Mus musculus Bbs7 – BBSome complex member BBS7

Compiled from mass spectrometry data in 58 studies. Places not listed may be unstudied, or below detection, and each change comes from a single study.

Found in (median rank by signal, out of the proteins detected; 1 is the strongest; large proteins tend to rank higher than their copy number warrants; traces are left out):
neural retina | #1500 of 6200 (2 studies, 1200 to 1800)
retina | #1300 of 4500 (11 studies, middle half 1100 to 1600)
round spermatids | #1700 of 6100 (2 studies, 1500 to 2000)
cerebral cortex | #2400 of 7200 (3 studies, 2400 to 3700)
pancreatic islets | #3000 of 8500 (2 studies, 1600 to 4400)
testis | #2900 of 7200 (6 studies, 2200 to 5700)
striatum | #3100 of 7000 (2 studies, 3000 to 3200)
alveolar type 2 cells | #2600 of 3700 (1 study)
spermatocytes | #3800 of 7000 (1 study)
brain | #4200 of 7700 (6 studies, 1900 to 5400)
forebrain | #4300 of 7600 (1 study)
MIN6 cells | #4600 of 8300 (1 study)
brain endothelial cells | #4300 of 7200 (1 study)
spinal cord | #4200 of 6900 (1 study)
thalamus | #4800 of 8800 (1 study)
hypothalamus | #4200 of 6300 (3 studies, 3000 to 4300)
kidney | #4900 of 8600 (2 studies, 3400 to 6300)
thoracic aorta | #4700 of 7900 (1 study)
embryo head | #4500 of 7400 (1 study)
astrocytes | #4300 of 6100 (1 study)
glomeruli | #5500 of 9700 (1 study)
podocytes | #5000 of 7400 (1 study)
lung | #5900 of 9700 (1 study)

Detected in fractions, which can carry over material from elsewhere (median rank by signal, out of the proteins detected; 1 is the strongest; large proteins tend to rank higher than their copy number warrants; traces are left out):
retina, membranes | #200 of 4200 (1 study)
retina photoreceptor segments, photoreceptor segments | #380 of 3000 (1 study)

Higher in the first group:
allograft tumors of mouse melanoma cells grown in C57BL/6 mice; Ndufs4 knockout vs non-targeting control: 1.5-fold (n=4)
pancreatic islets of female mice; beta-cell Vps41 knockout vs floxed control: 2.1-fold (n=3)

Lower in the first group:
brain of C57BL/6J mice; 4 weeks vs 1 week of age: 1.6-fold (n=9)
whole lung of C57BL/6 mice; old (24 months) vs young (3 months): quantified only in young (n=4)
retinas of adult C57BL/6J mice; Rho P23H/WT retinitis pigmentosa model vs wild type: 2.2-fold (n=8)
retina of dark-reared C57BL/6J mice at about postnatal day 37; rd10 retinal degeneration vs wild type, both dark-reared: 2.2-fold (n=4)
testis of six-week-old male C57 mice; NHWD870 (4 mg/kg, 3 weeks) vs untreated: 1.7-fold (n=3)

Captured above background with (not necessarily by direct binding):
Cplx4 peptide affinity purifications from detergent extracts of adult mouse retina; wild-type Cplx4 peptide pull-down vs SNARE-binding-deficient mutant Cplx4 peptide pull-down: 3-fold (n=6, technical repeats)
anti-GFP pull-downs from testis of mice vs anti-GFP pull-downs from testis of pAcr-EGFP transgenic mice; PRSS37-EGFP pull-down vs EGFP alone: quantified only in PRSS37-EGFP (n=3)

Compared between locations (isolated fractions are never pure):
Mus musculus; kidney vs brain: 1.5-fold lower (n=2)
Mus musculus; liver vs brain: 3-fold lower (n=2)
mouse neural stem cells; nucleus vs cytosol: 1.9-fold lower (n=4)
Mus musculus; outer nuclear layer vs photoreceptor segments, in control mice: 12-fold lower (n=6)